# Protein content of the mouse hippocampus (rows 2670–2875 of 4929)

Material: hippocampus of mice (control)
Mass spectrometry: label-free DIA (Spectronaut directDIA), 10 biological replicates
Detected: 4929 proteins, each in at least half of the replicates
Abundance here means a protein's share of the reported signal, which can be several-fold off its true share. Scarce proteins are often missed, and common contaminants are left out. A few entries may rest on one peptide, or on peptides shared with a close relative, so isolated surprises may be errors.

| symbol | name | share (ppm) |
| --- | --- | --- |
| Cpd | Carboxypeptidase D | 87 |
| Npc1 | NPC intracellular cholesterol transporter 1 | 87 |
| Fnbp1 | Formin-binding protein 1 | 87 |
| Prpf8 | Pre-mRNA-processing-splicing factor 8 | 87 |
| Eml1 | Echinoderm microtubule-associated protein-like 1 | 87 |
| Iqgap2 | Ras GTPase-activating-like protein IQGAP2 | 86 |
| Khdrbs2 | KH domain-containing, RNA-binding, signal transduction-associated protein 2 | 86 |
| Pfas | Phosphoribosylformylglycinamidine synthase | 86 |
| Selenof | Selenoprotein F | 86 |
| Pmpcb | Mitochondrial-processing peptidase subunit beta | 86 |
| Cars1 | Cysteine--tRNA ligase, cytoplasmic | 86 |
| Ica1 | Islet cell autoantigen 1 | 86 |
| Fdxr | NADPH:adrenodoxin oxidoreductase, mitochondrial | 86 |
| Bag6 | Large proline-rich protein BAG6 | 86 |
| Smarcc2 | SWI/SNF complex subunit SMARCC2 | 86 |
| Lrrfip1 | Leucine-rich repeat flightless-interacting protein 1 | 86 |
| Apba1 | Amyloid-beta A4 precursor protein-binding family A member 1 | 86 |
| Fam114a2 | Protein FAM114A2 | 86 |
| Arhgap26 | Rho GTPase-activating protein 26 | 86 |
| Acan | Aggrecan core protein | 86 |
| Arcn1 | Coatomer subunit delta | 86 |
| Gpt | Alanine aminotransferase 1 | 86 |
| Mlst8 | Target of rapamycin complex subunit LST8 | 86 |
| Thumpd1 | THUMP domain-containing protein 1 | 86 |
| Cmpk2 | UMP-CMP kinase 2, mitochondrial | 86 |
| Cpm | Carboxypeptidase M | 86 |
| Dtymk | Thymidylate kinase | 86 |
| Rabgef1 | Rab5 GDP/GTP exchange factor | 86 |
| Gart | Trifunctional purine biosynthetic protein adenosine-3 | 86 |
| Sf3a3 | Splicing factor 3A subunit 3 | 85 |
| Uchl5 | Ubiquitin carboxyl-terminal hydrolase isozyme L5 | 85 |
| Apool | MICOS complex subunit Mic27 | 85 |
| Ccdc22 | Coiled-coil domain-containing protein 22 | 85 |
| Commd3 | COMM domain-containing protein 3 | 85 |
| Dgkz | Diacylglycerol kinase zeta | 85 |
| Nck2 | Cytoplasmic protein NCK2 | 85 |
| Lhpp | Phospholysine phosphohistidine inorganic pyrophosphate phosphatase | 85 |
| Fbxo3 | F-box only protein 3 | 85 |
| Ergic3 | Endoplasmic reticulum-Golgi intermediate compartment protein 3 | 85 |
| Tagln | Transgelin | 85 |
| Kpna6 | Importin subunit alpha-7 | 85 |
| Slc39a10 | Zinc transporter ZIP10 | 85 |
| Vwa5a | von Willebrand factor A domain-containing protein 5A | 85 |
| Slc7a5 | Large neutral amino acids transporter small subunit 1 | 85 |
| S100a6 | Protein S100-A6 | 85 |
| Epm2aip1 | EPM2A-interacting protein 1 | 85 |
| Plekhg5 | Pleckstrin homology domain-containing family G member 5 | 85 |
| Dcun1d2 | DCN1-like protein 2 | 85 |
| Sypl1 | Synaptophysin-like protein 1 | 85 |
| Mrps34 | Small ribosomal subunit protein mS34 | 85 |
| Smarca2 | SWI/SNF-related matrix-associated actin-dependent regulator of chromatin subfamily A member 2 | 85 |
| Fgf1 | Fibroblast growth factor 1 | 85 |
| Iars1 | Isoleucine--tRNA ligase, cytoplasmic | 84 |
| Ralbp1 | RalA-binding protein 1 | 84 |
| Commd9 | COMM domain-containing protein 9 | 84 |
| Casp3 | Caspase-3 | 84 |
| Fyttd1 | UAP56-interacting factor | 84 |
| Cbs | Cystathionine beta-synthase | 84 |
| Prkag2 | 5'-AMP-activated protein kinase subunit gamma-2 | 84 |
| Elfn2 | Protein phosphatase 1 regulatory subunit 29 | 84 |
| Lrrc4b | Leucine-rich repeat-containing protein 4B | 84 |
| Gna12 | Guanine nucleotide-binding protein subunit alpha-12 | 84 |
| Shoc2 | Leucine-rich repeat protein SHOC-2 | 84 |
| Snapin | SNARE-associated protein Snapin | 84 |
| Prmt8 | Protein arginine N-methyltransferase 8 | 84 |
| Efnb3 | Ephrin-B3 | 84 |
| Lactb2 | Endoribonuclease LACTB2 | 84 |
| Nqo1 | NAD(P)H dehydrogenase [quinone] 1 | 84 |
| Fbl | rRNA 2'-O-methyltransferase fibrillarin | 84 |
| Ndufaf1 | Complex I intermediate-associated protein 30, mitochondrial | 84 |
| Rab27b | Ras-related protein Rab-27B | 84 |
| Alg5 | Dolichyl-phosphate beta-glucosyltransferase | 84 |
| Ttc9 | Tetratricopeptide repeat protein 9A | 84 |
| Timm8a1 | Mitochondrial import inner membrane translocase subunit Tim8 A | 84 |
| Wdr82 | WD repeat-containing protein 82 | 84 |
| Oplah | 5-oxoprolinase | 83 |
| Serinc1 | Serine incorporator 1 | 83 |
| Itgb1 | Integrin beta-1 | 83 |
| Yjefn3 | YjeF N-terminal domain-containing protein 3 | 83 |
| Gid8 | Glucose-induced degradation protein 8 homolog | 83 |
| Slc2a13 | Proton myo-inositol cotransporter | 83 |
| Vamp7 | Vesicle-associated membrane protein 7 | 83 |
| Ipo9 | Importin-9 | 83 |
| Tbc1d10a | TBC1 domain family member 10A | 83 |
| Cdc42ep1 | Cdc42 effector protein 1 | 83 |
| Adck1 | AarF domain-containing protein kinase 1 | 83 |
| Coq3 | Ubiquinone biosynthesis O-methyltransferase, mitochondrial | 83 |
| Sqstm1 | Sequestosome-1 | 83 |
| Serpini1 | Neuroserpin | 83 |
| Grk2 | Beta-adrenergic receptor kinase 1 | 83 |
| Exoc6b | Exocyst complex component 6B | 83 |
| Ufsp2 | Ufm1-specific protease 2 | 83 |
| Wdr45 | WD repeat domain phosphoinositide-interacting protein 4 | 83 |
| Slc25a44 | Solute carrier family 25 member 44 | 83 |
| Ostf1 | Osteoclast-stimulating factor 1 | 83 |
| Msra | Mitochondrial peptide methionine sulfoxide reductase | 83 |
| Prepl | Prolyl endopeptidase-like | 83 |
| Mrps28 | Small ribosomal subunit protein bS1m | 83 |
| Naaa | N-acylethanolamine-hydrolyzing acid amidase | 82 |
| Mrpl49 | Large ribosomal subunit protein mL49 | 82 |
| Dhdh | Trans-1,2-dihydrobenzene-1,2-diol dehydrogenase | 82 |
| Dync1li2 | Cytoplasmic dynein 1 light intermediate chain 2 | 82 |
| Arhgdib | Rho GDP-dissociation inhibitor 2 | 82 |
| Eif2s3x | Eukaryotic translation initiation factor 2 subunit 3, X-linked | 82 |
| Rae1 | mRNA export factor | 82 |
| Asap1 | Arf-GAP with SH3 domain, ANK repeat and PH domain-containing protein 1 | 82 |
| Sdc4 | Syndecan-4 | 82 |
| Mcam | Cell surface glycoprotein MUC18 | 82 |
| Rab11fip5 | Rab11 family-interacting protein 5 | 82 |
| Cnr1 | Cannabinoid receptor 1 | 82 |
| Syt17 | Synaptotagmin-17 | 82 |
| FAM120A | Constitutive coactivator of PPAR-gamma-like protein 1 | 82 |
| C9orf72 | Guanine nucleotide exchange factor C9orf72 homolog | 82 |
| Efr3b | Protein EFR3 homolog B | 82 |
| Dars2 | Aspartate--tRNA ligase, mitochondrial | 82 |
| Enpp4 | Bis(5'-adenosyl)-triphosphatase enpp4 | 82 |
| Usp39 | Ubiquitin carboxyl-terminal hydrolase 39 | 82 |
| Fam234b | Protein FAM234B | 82 |
| Naa20 | N-alpha-acetyltransferase 20 | 82 |
| Degs1 | Sphingolipid delta(4)-desaturase DES1 | 81 |
| Srprb | Signal recognition particle receptor subunit beta | 81 |
| Coq5 | 2-methoxy-6-polyprenyl-1,4-benzoquinol methylase, mitochondrial | 81 |
| Hsd17b11 | Estradiol 17-beta-dehydrogenase 11 | 81 |
| Nrdc | Nardilysin | 81 |
| Slirp | SRA stem-loop-interacting RNA-binding protein, mitochondrial | 81 |
| Iglon5 | IgLON family member 5 | 81 |
| Lmtk3 | Serine/threonine-protein kinase LMTK3 | 81 |
| Pomc | Pro-opiomelanocortin | 81 |
| Q91V76 | Ester hydrolase C11orf54 homolog | 81 |
| Habp4 | Intracellular hyaluronan-binding protein 4 | 81 |
| Crppa | D-ribitol-5-phosphate cytidylyltransferase | 81 |
| Trappc12 | Trafficking protein particle complex subunit 12 | 81 |
| Zwint | Outer kinetochore KNL1 complex subunit ZWINT | 81 |
| Cmbl | Carboxymethylenebutenolidase homolog | 81 |
| Rgs7bp | Regulator of G-protein signaling 7-binding protein | 81 |
| Maged1 | Melanoma-associated antigen D1 | 81 |
| Lman1 | Protein ERGIC-53 | 81 |
| Adprs | ADP-ribosylhydrolase ARH3 | 81 |
| Kpna1 | Importin subunit alpha-5 | 81 |
| Bpgm | Bisphosphoglycerate mutase | 81 |
| Csnk1g3 | Casein kinase I isoform gamma-3 | 81 |
| Rprd1a | Regulation of nuclear pre-mRNA domain-containing protein 1A | 81 |
| Prune2 | Protein prune homolog 2 | 81 |
| Myl9 | Myosin regulatory light polypeptide 9 | 81 |
| Kctd4 | BTB/POZ domain-containing protein KCTD4 | 80 |
| Sephs1 | Selenide, water dikinase 1 | 80 |
| RtcA | RNA 3'-terminal phosphate cyclase | 80 |
| Igsf21 | Immunoglobulin superfamily member 21 | 80 |
| Vcpip1 | Deubiquitinating protein VCPIP1 | 80 |
| Cacng3 | Voltage-dependent calcium channel gamma-3 subunit | 80 |
| Chid1 | Chitinase domain-containing protein 1 | 80 |
| Robo2 | Roundabout homolog 2 | 80 |
| Hdac6 | Protein deacetylase HDAC6 | 80 |
| Q3UE31 | Uncharacterized protein KIAA0930 homolog | 80 |
| Ctsa | Lysosomal protective protein | 80 |
| Cep170b | Centrosomal protein of 170 kDa protein B | 80 |
| Ylpm1 | YLP motif-containing protein 1 | 80 |
| Wdr26 | WD repeat-containing protein 26 | 80 |
| Cnot2 | CCR4-NOT transcription complex subunit 2 | 80 |
| Ddhd1 | Phospholipase DDHD1 | 80 |
| Abcf1 | ATP-binding cassette sub-family F member 1 | 80 |
| Sirt5 | NAD-dependent protein deacylase sirtuin-5, mitochondrial | 80 |
| Cacna2d2 | Voltage-dependent calcium channel subunit alpha-2/delta-2 | 80 |
| Tjp2 | Tight junction protein 2 | 80 |
| Xrn2 | 5'-3' exoribonuclease 2 | 80 |
| Dock4 | Dedicator of cytokinesis protein 4 | 80 |
| Cpne3 | Copine-3 | 80 |
| Daam1 | Disheveled-associated activator of morphogenesis 1 | 80 |
| Lrfn1 | Leucine-rich repeat and fibronectin type III domain-containing protein 1 | 80 |
| Arsa | Arylsulfatase A | 80 |
| Spock1 | Testican-1 | 80 |
| Osbp | Oxysterol-binding protein 1 | 79 |
| Clic1 | Chloride intracellular channel protein 1 | 79 |
| Brinp1 | BMP/retinoic acid-inducible neural-specific protein 1 | 79 |
| Tmem177 | Transmembrane protein 177 | 79 |
| Als2 | Alsin | 79 |
| Myh14 | Myosin-14 | 79 |
| Hapln2 | Hyaluronan and proteoglycan link protein 2 | 79 |
| Dad1 | Dolichyl-diphosphooligosaccharide--protein glycosyltransferase subunit DAD1 | 79 |
| Mrpl16 | Large ribosomal subunit protein uL16m | 79 |
| Idi1 | Isopentenyl-diphosphate Delta-isomerase 1 | 79 |
| Mfsd4a | Major facilitator superfamily domain-containing protein 4A | 79 |
| U2af1 | Splicing factor U2AF 35 kDa subunit | 79 |
| Nln | Neurolysin, mitochondrial | 79 |
| Ccdc127 | Coiled-coil domain-containing protein 127 | 79 |
| Penk | Proenkephalin-A | 79 |
| Cuta | Protein CutA | 79 |
| Abhd17b | Alpha/beta hydrolase domain-containing protein 17B | 79 |
| Ipo7 | Importin-7 | 79 |
| Lpcat4 | Lysophospholipid acyltransferase LPCAT4 | 79 |
| Vamp3 | Vesicle-associated membrane protein 3 | 79 |
| Col1a1 | Collagen alpha-1(I) chain | 79 |
| Osbpl8 | Oxysterol-binding protein-related protein 8 | 79 |
| Ssbp2 | Single-stranded DNA-binding protein 2 | 79 |
| Nrp2 | Neuropilin-2 | 79 |
| Slc25a10 | Mitochondrial dicarboxylate carrier | 79 |
| Vti1a | Vesicle transport through interaction with t-SNAREs homolog 1A | 79 |
| Nap1l5 | Nucleosome assembly protein 1-like 5 | 79 |
| Rmdn3 | Regulator of microtubule dynamics protein 3 | 78 |
| Amdhd2 | N-acetylglucosamine-6-phosphate deacetylase | 78 |
| Ube2g1 | Ubiquitin-conjugating enzyme E2 G1 | 78 |
| Cdh8 | Cadherin-8 | 78 |
| Tamalin | General receptor for phosphoinositides 1-associated scaffold protein | 78 |
| Urm1 | Ubiquitin-related modifier 1 | 78 |
| Ocrl | Inositol polyphosphate 5-phosphatase OCRL | 78 |
| Ptpre | Receptor-type tyrosine-protein phosphatase epsilon | 78 |